## Protein content of reporter-negative cells sorted from mouse gastruloids (rows 1–218 of 4375)

Gastruloids grown from a mouse embryonic stem cell line carrying fluorescent lineage reporters were dissociated with trypsin and sorted by flow cytometry. Brachyury-driven GFP marks mesoderm and Sox17-driven RFP marks endoderm, and the line carries a third, BFP reporter. This population is the cells that expressed none of the reporters.

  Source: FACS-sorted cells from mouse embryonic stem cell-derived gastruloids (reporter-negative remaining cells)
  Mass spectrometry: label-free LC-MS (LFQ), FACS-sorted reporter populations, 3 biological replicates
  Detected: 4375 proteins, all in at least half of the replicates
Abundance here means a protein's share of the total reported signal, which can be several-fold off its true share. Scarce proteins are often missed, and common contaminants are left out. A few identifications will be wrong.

gene name,accession,protein,amount (%)
H2bc4/H2bc9/H2bc14,Q6ZWY9,Histone H2B type 1-C/E/G,2.4
H4c1,P62806,Histone H4,2.3
Eef1a1,P10126,Elongation factor 1-alpha 1,2.1
H2ac20/Hist2h2aa1,Q64523,Histone H2A type 2-C,2
Actb,P60710,"Actin, cytoplasmic 1",2
Hsp90ab1,P11499,Heat shock protein HSP 90-beta,1.9
Eno1,P17182,Alpha-enolase,1.6
Hspa8,P63017,Heat shock cognate 71 kDa protein,1.4
Gapdh,P16858,Glyceraldehyde-3-phosphate dehydrogenase,1.2
Tubb4b,P68372,Tubulin beta-4B chain,0.97
Tuba1b,P05213,Tubulin alpha-1B chain,0.97
H3c2,P84228,Histone H3.2,0.96
Pkm,P52480,Pyruvate kinase PKM,0.84
Npm1,Q61937,Nucleophosmin,0.83
Eef2,P58252,Elongation factor 2,0.78
Ppia,P17742,Peptidyl-prolyl cis-trans isomerase A,0.72
Ywhae,P62259,14-3-3 protein epsilon,0.65
Ncl,P09405,Nucleolin,0.64
Hspd1,P63038,"60 kDa heat shock protein, mitochondrial",0.63
Fasn,P19096,Fatty acid synthase,0.5
H1-3,P43277,Histone H1.3,0.48
Hsp90aa1,P07901,Heat shock protein HSP 90-alpha,0.42
Atp5f1b,P56480,"ATP synthase F(1) complex catalytic subunit beta, mitochondrial",0.41
Rps3,P62908,Small ribosomal subunit protein uS3,0.39
Kpnb1,P70168,Importin subunit beta-1,0.37
Atp5f1a,Q03265,"ATP synthase F(1) complex subunit alpha, mitochondrial",0.36
Hnrnpk,P61979,Heterogeneous nuclear ribonucleoprotein K,0.36
Rps4x,P62702,Small ribosomal subunit protein eS4,0.36
Hnrnpu,Q8VEK3,Heterogeneous nuclear ribonucleoprotein U,0.35
Vcp,Q01853,Transitional endoplasmic reticulum ATPase,0.35
Ywhaz,P63101,14-3-3 protein zeta/delta,0.34
Hnrnpa1,P49312,Heterogeneous nuclear ribonucleoprotein A1,0.34
Rpl6,P47911,Large ribosomal subunit protein eL6,0.34
Nme2,Q01768,Nucleoside diphosphate kinase B,0.33
Cltc,Q68FD5,Clathrin heavy chain 1,0.33
Hnrnpa2b1,O88569,Heterogeneous nuclear ribonucleoproteins A2/B1,0.32
Mybbp1a,Q7TPV4,Myb-binding protein 1A,0.32
Ldha,P06151,L-lactate dehydrogenase A chain,0.32
Tkt,P40142,Transketolase,0.32
Ptma,P26350,Prothymosin alpha,0.32
Aldoa,P05064,Fructose-bisphosphate aldolase A,0.32
Rps3a,P97351,Small ribosomal subunit protein eS1,0.31
Ddx5,Q61656,Probable ATP-dependent RNA helicase DDX5,0.31
Prdx1,P35700,Peroxiredoxin-1,0.31
Eif4a1,P60843,Eukaryotic initiation factor 4A-I,0.3
Cfl1,P18760,Cofilin-1,0.3
Hnrnpm,Q9D0E1,Heterogeneous nuclear ribonucleoprotein M,0.3
Nasp,Q99MD9,Nuclear autoantigenic sperm protein,0.3
Rpl4,Q9D8E6,Large ribosomal subunit protein uL4,0.29
Rpl3,P27659,Large ribosomal subunit protein uL3,0.29
Rps11,P62281,Small ribosomal subunit protein uS17,0.29
Rps7,P62082,Small ribosomal subunit protein eS7,0.28
Cct2,P80314,T-complex protein 1 subunit beta,0.28
Rps5,P97461,Small ribosomal subunit protein uS7,0.28
Rps2,P25444,Small ribosomal subunit protein uS5,0.28
Cct8,P42932,T-complex protein 1 subunit theta,0.27
Hspa4,Q61316,Heat shock 70 kDa protein 4,0.27
Rpl7,P14148,Large ribosomal subunit protein uL30,0.27
Rpsa,P14206,Small ribosomal subunit protein uS2,0.26
Slc25a5,P51881,ADP/ATP translocase 2,0.26
Tubb5,P99024,Tubulin beta-5 chain,0.25
Hspa5,P20029,Endoplasmic reticulum chaperone BiP,0.25
Pgk1,P09411,Phosphoglycerate kinase 1,0.25
Cct4,P80315,T-complex protein 1 subunit delta,0.25
Cse1l,Q9ERK4,Exportin-2,0.25
Cct7,P80313,T-complex protein 1 subunit eta,0.25
Rps18,P62270,Small ribosomal subunit protein uS13,0.25
Eef1g,Q9D8N0,Elongation factor 1-gamma,0.25
Cct3,P80318,T-complex protein 1 subunit gamma,0.25
Cct6a,P80317,T-complex protein 1 subunit zeta,0.24
Rps9,Q6ZWN5,Small ribosomal subunit protein uS4,0.24
Sfpq,Q8VIJ6,"Splicing factor, proline- and glutamine-rich",0.24
Tcp1,P11983,T-complex protein 1 subunit alpha,0.24
Rack1,P68040,Small ribosomal subunit protein RACK1,0.24
Rpl7a,P12970,Large ribosomal subunit protein eL8,0.23
Cct5,P80316,T-complex protein 1 subunit epsilon,0.23
Ahcy,P50247,Adenosylhomocysteinase,0.23
Igf2bp1,O88477,Insulin-like growth factor 2 mRNA-binding protein 1,0.23
Ran,P62827,GTP-binding nuclear protein Ran,0.22
Hsp90b1,P08113,Endoplasmin,0.22
P4hb,P09103,Protein disulfide-isomerase,0.22
Tpi1,P17751,Triosephosphate isomerase,0.22
Ipo5,Q8BKC5,Importin-5,0.21
Pcna,P17918,Proliferating cell nuclear antigen,0.21
Lmnb1,P14733,Lamin-B1,0.21
Pfn1,P62962,Profilin-1,0.21
Rplp0,P14869,Large ribosomal subunit protein uL10,0.2
Cad,B2RQC6,Multifunctional protein CAD,0.2
Acly,Q91V92,ATP-citrate synthase,0.19
Pdia3,P27773,Protein disulfide-isomerase A3,0.19
Hnrnph1,O35737,Heterogeneous nuclear ribonucleoprotein H,0.19
Rpl8,P62918,Large ribosomal subunit protein uL2,0.19
Ddx3x/D1Pas1,Q62167,ATP-dependent RNA helicase DDX3X,0.19
Prpf8,Q99PV0,Pre-mRNA-processing-splicing factor 8,0.19
Pabpc1,P29341,Polyadenylate-binding protein 1,0.18
Rps8,P62242,Small ribosomal subunit protein eS8,0.18
Set,Q9EQU5,Protein SET,0.18
Flna,Q8BTM8,Filamin-A,0.18
Gdi2,Q61598,Rab GDP dissociation inhibitor beta,0.18
Eif5a/Eif5a2,P63242,Eukaryotic translation initiation factor 5A-1,0.18
Dync1h1,Q9JHU4,Cytoplasmic dynein 1 heavy chain 1,0.17
Rpl13,P47963,Large ribosomal subunit protein eL13,0.17
Uba1,Q02053,Ubiquitin-like modifier-activating enzyme 1,0.17
Mdh2,P08249,"Malate dehydrogenase, mitochondrial",0.17
Ptbp1,P17225,Polypyrimidine tract-binding protein 1,0.17
Rps19,Q9CZX8,Small ribosomal subunit protein eS19,0.17
Top2a,Q01320,DNA topoisomerase 2-alpha,0.17
Serbp1,Q9CY58,SERPINE1 mRNA-binding protein 1,0.17
Rps13,P62301,Small ribosomal subunit protein uS15,0.17
Fkbp4,P30416,Peptidyl-prolyl cis-trans isomerase FKBP4,0.17
Pgam1,Q9DBJ1,Phosphoglycerate mutase 1,0.16
Hspa9,P38647,"Stress-70 protein, mitochondrial",0.16
Myh10,Q61879,Myosin-10,0.16
Pcbp1,P60335,Poly(rC)-binding protein 1,0.16
Hnrnpl,G5E924,Heterogeneous nuclear ribonucleoprotein L,0.16
Rps27a,P62983,Ubiquitin-ribosomal protein eS31 fusion protein,0.16
H1-5,P43276,Histone H1.5,0.15
Dhx9,O70133,ATP-dependent RNA helicase A,0.15
Hnrnpa3,Q8BG05,Heterogeneous nuclear ribonucleoprotein A3,0.15
Rps16,P14131,Small ribosomal subunit protein uS9,0.15
Stip1,Q60864,Stress-induced-phosphoprotein 1,0.14
Ywhaq,P68254,14-3-3 protein theta,0.14
Snrnp200,Q6P4T2,U5 small nuclear ribonucleoprotein 200 kDa helicase,0.14
Eif3a,P23116,Eukaryotic translation initiation factor 3 subunit A,0.14
Rpl23,P62830,Large ribosomal subunit protein uL14,0.14
Eif4a3,Q91VC3,Eukaryotic initiation factor 4A-III,0.14
Pa2g4,P50580,Proliferation-associated protein 2G4,0.14
Rpl5,P47962,Large ribosomal subunit protein uL18,0.14
Trim28,Q62318,Transcription intermediary factor 1-beta,0.14
Ddx21,Q9JIK5,Nucleolar RNA helicase 2,0.14
Rpl28,P41105,Large ribosomal subunit protein eL28,0.14
Hnrnpab,Q99020,Heterogeneous nuclear ribonucleoprotein A/B,0.14
Ddx39b,Q9Z1N5,Spliceosome RNA helicase Ddx39b,0.14
Xpo1,Q6P5F9,Exportin-1,0.14
Mcm3,P25206,DNA replication licensing factor MCM3,0.14
Phb1,P67778,Prohibitin 1,0.13
Rpl15,Q9CZM2,Large ribosomal subunit protein eL15,0.13
Rpl12,P35979,Large ribosomal subunit protein uL11,0.13
Gart,Q64737,Trifunctional purine biosynthetic protein adenosine-3,0.13
Rpl10a,P53026,Large ribosomal subunit protein uL1,0.13
G3bp1,P97855,Ras GTPase-activating protein-binding protein 1,0.13
Ppp2r1a,Q76MZ3,Serine/threonine-protein phosphatase 2A 65 kDa regulatory subunit A alpha isoform,0.13
Rpl31,P62900,Large ribosomal subunit protein eL31,0.13
Arhgdia,Q99PT1,Rho GDP-dissociation inhibitor 1,0.13
Rpl18,P35980,Large ribosomal subunit protein eL18,0.12
Rps14,P62264,Small ribosomal subunit protein uS11,0.12
Hspe1,Q64433,"10 kDa heat shock protein, mitochondrial",0.12
Rpl11,Q9CXW4,Large ribosomal subunit protein uL5,0.12
Rpl26,P61255,Large ribosomal subunit protein uL24,0.12
Eprs1,Q8CGC7,Bifunctional glutamate/proline--tRNA ligase,0.12
Fscn1,Q61553,Fascin,0.12
Rps12,P63323,Small ribosomal subunit protein eS12,0.12
Eef1d,P57776,Elongation factor 1-delta,0.12
Tardbp,Q921F2,TAR DNA-binding protein 43,0.12
Rpl9,P51410,Large ribosomal subunit protein uL6,0.12
Rpl27,P61358,Large ribosomal subunit protein eL27,0.12
Mcm6,P97311,DNA replication licensing factor MCM6,0.12
Matr3,Q8K310,Matrin-3,0.12
Eftud2,O08810,116 kDa U5 small nuclear ribonucleoprotein component,0.12
Mcm5,P49718,DNA replication licensing factor MCM5,0.12
Rps20,P60867,Small ribosomal subunit protein uS10,0.12
Phb2,O35129,Prohibitin-2,0.11
Canx,P35564,Calnexin,0.11
Cand1,Q6ZQ38,Cullin-associated NEDD8-dissociated protein 1,0.11
Crabp1,P62965,Cellular retinoic acid-binding protein 1,0.11
Rpl14,Q9CR57,Large ribosomal subunit protein eL14,0.11
Prdx2,Q61171,Peroxiredoxin-2,0.11
Rps10,P63325,Small ribosomal subunit protein eS10,0.1
Akr1b1,P45376,Aldo-keto reductase family 1 member B1,0.1
Gmps,Q3THK7,GMP synthase [glutamine-hydrolyzing],0.1
Snd1,Q78PY7,Staphylococcal nuclease domain-containing protein 1,0.1
H1-1,P43275,Histone H1.1,0.1
Rps6,P62754,Small ribosomal subunit protein eS6,0.1
Got2,P05202,"Aspartate aminotransferase, mitochondrial",0.1
Hnrnpc,Q9Z204,Heterogeneous nuclear ribonucleoproteins C1/C2,0.1
Rpl23a,P62751,Large ribosomal subunit protein uL23,0.1
Gpi,P06745,Glucose-6-phosphate isomerase,0.1
Hnrnpd,Q60668,Heterogeneous nuclear ribonucleoprotein D0,0.1
Rps25,P62852,Small ribosomal subunit protein eS25,0.1
Nono,Q99K48,Non-POU domain-containing octamer-binding protein,0.1
Hmgb2,P30681,High mobility group protein B2,0.099
Chd4,Q6PDQ2,Chromodomain-helicase-DNA-binding protein 4,0.099
Srsf1,Q6PDM2,Serine/arginine-rich splicing factor 1,0.099
Rpl24,Q8BP67,Large ribosomal subunit protein eL24,0.099
Rpl10,Q6ZWV3,Large ribosomal subunit protein uL16,0.099
Rpl30,P62889,Large ribosomal subunit protein eL30,0.098
H1-4,P43274,Histone H1.4,0.097
Ddb1,Q3U1J4,DNA damage-binding protein 1,0.096
Sptan1,P16546,"Spectrin alpha chain, non-erythrocytic 1",0.096
Hnrnpf,Q9Z2X1,Heterogeneous nuclear ribonucleoprotein F,0.096
Supt16h,Q920B9,FACT complex subunit SPT16,0.095
Kpna2,P52293,Importin subunit alpha-1,0.095
Rps15a,P62245,Small ribosomal subunit protein uS8,0.095
Psmd2,Q8VDM4,26S proteasome non-ATPase regulatory subunit 2,0.095
Actn4,P57780,Alpha-actinin-4,0.094
Nap1l1,P28656,Nucleosome assembly protein 1-like 1,0.094
Vdac1,Q60932,Non-selective voltage-gated ion channel VDAC1,0.092
Rplp2,P99027,Large ribosomal subunit protein P2,0.091
Anp32a,O35381,Acidic leucine-rich nuclear phosphoprotein 32 family member A,0.091
Calr,P14211,Calreticulin,0.091
Eef1b,O70251,Elongation factor 1-beta,0.09
Nop56,Q9D6Z1,Nucleolar protein 56,0.09
Mdh1,P14152,"Malate dehydrogenase, cytoplasmic",0.09
Rpl27a,P14115,Large ribosomal subunit protein uL15,0.089
Rpl17,Q9CPR4,Large ribosomal subunit protein uL22,0.088
Vim,P20152,Vimentin,0.088
Nudc,O35685,Nuclear migration protein nudC,0.088
Psip1,Q99JF8,PC4 and SFRS1-interacting protein,0.088
Impdh2,P24547,Inosine-5'-monophosphate dehydrogenase 2,0.087
Psat1,Q99K85,Phosphoserine aminotransferase,0.087
Pdia6,Q922R8,Protein disulfide-isomerase A6,0.087
Mcm7,Q61881,DNA replication licensing factor MCM7,0.086
Rplp1,P47955,Large ribosomal subunit protein P1,0.086
Rab1a,Q5SW88,small monomeric GTPase,0.086
Rars1,Q9D0I9,"Arginine--tRNA ligase, cytoplasmic",0.085
Mthfd1,Q922D8,"C-1-tetrahydrofolate synthase, cytoplasmic",0.085
Gars1,Q9CZD3,Glycine--tRNA ligase,0.085
Pcbp2,Q61990,Poly(rC)-binding protein 2,0.085

The most abundant proteins are core histones, translation elongation factors, actin, tubulins, HSP90 and HSC70 chaperones and glycolytic enzymes such as enolase, GAPDH and pyruvate kinase, typical of rapidly dividing embryonic cells. Values are shares of the total protein signal in this population, not absolute amounts.